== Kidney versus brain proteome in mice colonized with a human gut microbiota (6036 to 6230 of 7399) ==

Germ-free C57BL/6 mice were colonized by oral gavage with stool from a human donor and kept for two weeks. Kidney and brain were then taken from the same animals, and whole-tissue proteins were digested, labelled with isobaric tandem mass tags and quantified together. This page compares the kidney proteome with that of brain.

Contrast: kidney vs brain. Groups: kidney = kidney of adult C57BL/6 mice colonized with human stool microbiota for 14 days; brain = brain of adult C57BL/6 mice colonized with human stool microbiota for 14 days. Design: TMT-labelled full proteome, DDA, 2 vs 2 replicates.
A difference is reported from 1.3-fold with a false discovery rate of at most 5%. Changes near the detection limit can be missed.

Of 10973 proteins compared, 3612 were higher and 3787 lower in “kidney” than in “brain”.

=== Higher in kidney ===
- Cnn3, Calponin-3 | 1.4x
- Ptges2, Prostaglandin E synthase 2 | 1.4x
- Clptm1, Putative lipid scramblase CLPTM1 | 1.4x
- Armc5, Armadillo repeat-containing protein 5 | 1.4x
- Eef1a1, Elongation factor 1-alpha 1 | 1.4x
- Osgin1, Oxidative stress-induced growth inhibitor 1 | 1.4x
- Q5EBG8, Uncharacterized protein C1orf50 homolog | 1.4x
- Gnptg, N-acetylglucosamine-1-phosphotransferase subunit gamma | 1.4x
- Il16, Pro-interleukin-16 | 1.4x
- Myl11, Myosin regulatory light chain 11 | 1.4x
- Mtm1, Myotubularin | 1.4x
- Pisd, Phosphatidylserine decarboxylase proenzyme, mitochondrial | 1.4x
- Spata13, Spermatogenesis-associated protein 13 | 1.4x
- Fkbp3, Peptidyl-prolyl cis-trans isomerase FKBP3 | 1.4x
- Erp44, Endoplasmic reticulum resident protein 44 | 1.4x
- Glud1, Glutamate dehydrogenase 1, mitochondrial | 1.4x
- Osbpl5, Oxysterol-binding protein-related protein 5 | 1.4x
- Cenpb, Major centromere autoantigen B | 1.4x
- Psme3, Proteasome activator complex subunit 3 | 1.4x
- Coq2, 4-hydroxybenzoate polyprenyltransferase, mitochondrial | 1.4x
- Plekhb2, Pleckstrin homology domain-containing family B member 2 | 1.4x
- Sytl1, Synaptotagmin-like protein 1 | 1.4x
- Snx1, Sorting nexin-1 | 1.4x
- Ascc1, Activating signal cointegrator 1 complex subunit 1 | 1.4x
- Nphs2, Podocin | 1.4x
- Tsr1, Pre-rRNA-processing protein TSR1 homolog | 1.4x
- Traf2, TNF receptor-associated factor 2 | 1.4x
- Stat1, Signal transducer and activator of transcription 1 | 1.4x
- Txndc5, Thioredoxin domain-containing protein 5 | 1.4x
- Cln6, Ceroid-lipofuscinosis, neuronal 6 | 1.4x
- Ints2, Integrator complex subunit 2 | 1.4x
- Rsl1d1, Ribosomal L1 domain-containing protein 1 | 1.4x
- Mcm4, DNA replication licensing factor MCM4 | 1.4x
- Dhx34, Probable ATP-dependent RNA helicase DHX34 | 1.4x
- Poglut3, Protein O-glucosyltransferase 3 | 1.4x
- Plscr4, Phospholipid scramblase 4 | 1.4x
- Trmt2b, tRNA (uracil-5-)-methyltransferase homolog B | 1.4x
- Sec61a1, Protein transport protein Sec61 subunit alpha isoform 1 | 1.4x
- Exoc3l4, Exocyst complex component 3-like protein 4 | 1.4x
- Trit1, tRNA dimethylallyltransferase | 1.4x
- Ints15, Integrator complex subunit 15 | 1.4x
- Rps19bp1, Active regulator of SIRT1 | 1.4x
- C2cd2, C2 domain-containing protein 2 | 1.4x
- Pkn1, Serine/threonine-protein kinase N1 | 1.4x
- Slc26a2, Sulfate transporter | 1.4x
- Haus4, HAUS augmin-like complex subunit 4 | 1.4x
- Rnf5, E3 ubiquitin-protein ligase RNF5 | 1.4x
- Cxcl12, Stromal cell-derived factor 1 | 1.4x
- Bad, Bcl2-associated agonist of cell death | 1.4x
- Rab27a, Ras-related protein Rab-27A | 1.4x
- Uck1, Uridine-cytidine kinase 1 | 1.4x
- Ndufa11, NADH dehydrogenase [ubiquinone] 1 alpha subcomplex subunit 11 | 1.4x
- Mrps18a, Large ribosomal subunit protein mL66 | 1.4x
- Emc6, ER membrane protein complex subunit 6 | 1.4x
- Lrp6, Low-density lipoprotein receptor-related protein 6 | 1.4x
- Cr1l, Complement component receptor 1-like protein | 1.4x
- Pam16, Mitochondrial import inner membrane translocase subunit TIM16 | 1.4x
- Akr1c19, Aldo-keto reductase family 1, member C19 | 1.4x
- Chchd1, Small ribosomal subunit protein mS37 | 1.4x
- Eif2s3y, Eukaryotic translation initiation factor 2 subunit 3, Y-linked | 1.4x
- Ppdpf, Pancreatic progenitor cell differentiation and proliferation factor | 1.4x
- Ubxn4, UBX domain-containing protein 4 | 1.4x
- Caskin2, Caskin-2 | 1.4x
- Surf4, Surfeit locus protein 4 | 1.4x
- Fam98a, Protein FAM98A | 1.4x
- Nlrx1, NLR family member X1 | 1.4x
- C1ra, Complement C1r-A subcomponent | 1.4x
- Hmgcs1, Hydroxymethylglutaryl-CoA synthase, cytoplasmic | 1.4x
- Ccdc125, Coiled-coil domain-containing protein 125 | 1.4x
- Ppat, Amidophosphoribosyltransferase | 1.4x
- Sp1, Transcription factor Sp1 | 1.4x
- Gopc, Golgi-associated PDZ and coiled-coil motif-containing protein | 1.4x
- Prkab1, 5'-AMP-activated protein kinase subunit beta-1 | 1.4x
- H2ac21, Histone H2A type 2-B | 1.4x
- Lamtor5, Ragulator complex protein LAMTOR5 | 1.4x
- Smim8, Small integral membrane protein 8 | 1.4x
- Brap, BRCA1-associated protein | 1.4x
- Ca2, Carbonic anhydrase 2 | 1.4x
- Tpm3-rs7, Tropomyosin 3, related sequence 7 | 1.4x
- Sar1b, Small COPII coat GTPase SAR1B | 1.4x
- Ldha, L-lactate dehydrogenase A chain | 1.4x
- Cttnbp2nl, CTTNBP2 N-terminal-like protein | 1.4x
- Kank2, KN motif and ankyrin repeat domain-containing protein 2 | 1.4x
- Pdgfd, Platelet-derived growth factor D | 1.4x
- Pla2g12b, Group XIIB secretory phospholipase A2-like protein | 1.4x
- Timm8a1, Mitochondrial import inner membrane translocase subunit Tim8 A | 1.4x
- Myorg, Myogenesis-regulating glycosidase | 1.4x
- Stk11ip, Serine/threonine-protein kinase 11-interacting protein | 1.4x
- Ice2, Little elongation complex subunit 2 | 1.4x
- Dgka, Diacylglycerol kinase alpha | 1.4x
- Trim56, E3 ubiquitin-protein ligase TRIM56 | 1.4x
- Eps8, Epidermal growth factor receptor kinase substrate 8 | 1.4x
- Jkamp, JNK1/MAPK8-associated membrane protein | 1.4x
- Ubtd1, Ubiquitin domain-containing protein 1 | 1.4x
- Rps5, Small ribosomal subunit protein uS7 | 1.4x
- Sec16a, Protein transport protein Sec16A | 1.4x
- Dnase2, Deoxyribonuclease-2-alpha | 1.4x
- Hmgb3, High mobility group protein B3 | 1.4x

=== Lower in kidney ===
- Ppm1j, Protein phosphatase 1J | 1.6x
- Cdc23, Cell division cycle protein 23 homolog | 1.6x
- Ppp1r37, Protein phosphatase 1 regulatory subunit 37 | 1.6x
- Ift56, Intraflagellar transport protein 56 | 1.6x
- Ngb, Neuroglobin | 1.6x
- Sh3glb1, Endophilin-B1 | 1.6x
- Sall2, Sal-like protein 2 | 1.6x
- Pcbp2, Poly(rC)-binding protein 2 | 1.6x
- Cd9, CD9 antigen | 1.5x
- Pip4p1, Type 1 phosphatidylinositol 4,5-bisphosphate 4-phosphatase | 1.5x
- Vapb, Vesicle-associated membrane protein-associated protein B | 1.5x
- Pnma8a, Paraneoplastic antigen-like protein 8A | 1.5x
- Stim1, Stromal interaction molecule 1 | 1.5x
- Cops2, COP9 signalosome complex subunit 2 | 1.5x
- Vps28, Vacuolar protein sorting-associated protein 28 homolog | 1.5x
- Tbk1, Serine/threonine-protein kinase TBK1 | 1.5x
- Aldh5a1, Succinate-semialdehyde dehydrogenase, mitochondrial | 1.5x
- Gabarapl1, Gamma-aminobutyric acid receptor-associated protein-like 1 | 1.5x
- Bmpr2, Bone morphogenetic protein receptor type-2 | 1.5x
- Cyp2c50, Cytochrome P450 2C50 | 1.5x
- Pdap1, 28 kDa heat- and acid-stable phosphoprotein | 1.5x
- Aamdc, Mth938 domain-containing protein | 1.5x
- Ptpn9, Tyrosine-protein phosphatase non-receptor type 9 | 1.5x
- Lrp4, Low-density lipoprotein receptor-related protein 4 | 1.5x
- Dst, Dystonin | 1.5x
- Pag1, Phosphoprotein associated with glycosphingolipid-enriched microdomains 1 | 1.5x
- Maneal, Glycoprotein endo-alpha-1,2-mannosidase-like protein | 1.5x
- Pwwp3a, PWWP domain-containing DNA repair factor 3A | 1.5x
- Sytl5, Synaptotagmin-like protein 5 | 1.5x
- Mgat5b, Alpha-1,6-mannosylglycoprotein 6-beta-N-acetylglucosaminyltransferase B | 1.5x
- Fam120c, Constitutive coactivator of PPAR-gamma-like protein 2 | 1.5x
- Gpd2, Glycerol-3-phosphate dehydrogenase, mitochondrial | 1.5x
- Prune1, Exopolyphosphatase PRUNE1 | 1.5x
- Rbpj, Recombining binding protein suppressor of hairless | 1.5x
- Lrig1, Leucine-rich repeats and immunoglobulin-like domains protein 1 | 1.5x
- Ube3c, Ubiquitin-protein ligase E3C | 1.5x
- Nxn, Nucleoredoxin | 1.5x
- Prss16, Thymus-specific serine protease | 1.5x
- Nif3l1, NIF3-like protein 1 | 1.5x
- Agk, Acylglycerol kinase, mitochondrial | 1.5x
- Sharpin, Sharpin | 1.5x
- Usp9x, Ubiquitin carboxyl-terminal hydrolase 9X | 1.5x
- Cdc42ep1, Cdc42 effector protein 1 | 1.5x
- Fam221a, Protein FAM221A | 1.5x
- Csf1r, Macrophage colony-stimulating factor 1 receptor | 1.5x
- Atp1b1, Sodium/potassium-transporting ATPase subunit beta-1 | 1.5x
- Gna12, Guanine nucleotide-binding protein subunit alpha-12 | 1.5x
- Ahsa1, Activator of 90 kDa heat shock protein ATPase homolog 1 | 1.5x
- Ncoa5, Nuclear receptor coactivator 5 | 1.5x
- Trmt10a, tRNA methyltransferase 10 homolog A | 1.5x
- Gnpda2, Glucosamine-6-phosphate deaminase 2 | 1.5x
- Ndst4, Bifunctional heparan sulfate N-deacetylase/N-sulfotransferase 4 | 1.5x
- Arl4c, ADP-ribosylation factor-like protein 4C | 1.5x
- Camta2, Calmodulin-binding transcription activator 2 | 1.5x
- Phkb, Phosphorylase b kinase regulatory subunit beta | 1.5x
- Pde11a, Dual 3',5'-cyclic-AMP and -GMP phosphodiesterase 11A | 1.5x
- Tbce, Tubulin-specific chaperone E | 1.5x
- Gnas, Guanine nucleotide-binding protein G(s) subunit alpha isoforms XLas | 1.5x
- Urad, 2-oxo-4-hydroxy-4-carboxy-5-ureidoimidazoline decarboxylase | 1.5x
- Exoc8, Exocyst complex component 8 | 1.5x
- Hmgcs2, Hydroxymethylglutaryl-CoA synthase, mitochondrial | 1.5x
- Exoc7, Exocyst complex component 7 | 1.5x
- Mab21l1, Putative nucleotidyltransferase MAB21L1 | 1.5x
- Rhobtb2, Rho-related BTB domain-containing protein 2 | 1.5x
- Cpne8, Copine-8 | 1.5x
- Ubl4a, Ubiquitin-like protein 4A | 1.5x
- Ankrd46, Ankyrin repeat domain-containing protein 46 | 1.5x
- Agl, Glycogen debranching enzyme | 1.5x
- Scaper, S phase cyclin A-associated protein in the ER | 1.5x
- N4bp1, NEDD4-binding protein 1 | 1.5x
- Mlf1, Myeloid leukemia factor 1 | 1.5x
- Pomk, Protein O-mannose kinase | 1.5x
- Ugcg, Ceramide glucosyltransferase | 1.5x
- Rab22a, Ras-related protein Rab-22A | 1.5x
- Klhl5, Kelch-like 5 | 1.5x
- Btrc, F-box/WD repeat-containing protein 1A | 1.5x
- Cby1, Protein chibby homolog 1 | 1.5x
- Nsd2, Histone-lysine N-methyltransferase NSD2 | 1.5x
- Hspb8, Heat shock protein beta-8 | 1.5x
- Mtmr2, Phosphatidylinositol-3,5-bisphosphate 3-phosphatase MTMR2 | 1.5x
- Prmt5, Protein arginine N-methyltransferase 5 | 1.5x
- Ppp1ca, Serine/threonine-protein phosphatase PP1-alpha catalytic subunit | 1.5x
- Usp7, Ubiquitin carboxyl-terminal hydrolase 7 | 1.5x
- Myo9a, Unconventional myosin-IXa | 1.5x
- Actr2, Actin-related protein 2 | 1.5x
- Smarcd1, SWI/SNF-related matrix-associated actin-dependent regulator of chromatin subfamily D member 1 | 1.5x
- Vps9d1, VPS9 domain-containing protein 1 | 1.5x
- Cyp2c38, Cytochrome P450 2C38 | 1.5x
- Cand2, Cullin-associated NEDD8-dissociated protein 2 | 1.5x
- Zfhx3, Zinc finger homeobox protein 3 | 1.5x
- Mb21d2, Nucleotidyltransferase MB21D2 | 1.5x
- Ttc33, Tetratricopeptide repeat protein 33 | 1.5x
- Arl2bp, ADP-ribosylation factor-like protein 2-binding protein | 1.5x
- Cibar1, CBY1-interacting BAR domain-containing protein 1 | 1.5x
- Get4, Golgi to ER traffic protein 4 homolog | 1.5x
- Uhmk1, Serine/threonine-protein kinase Kist | 1.5x
- Mmel1, Membrane metallo-endopeptidase-like 1 | 1.5x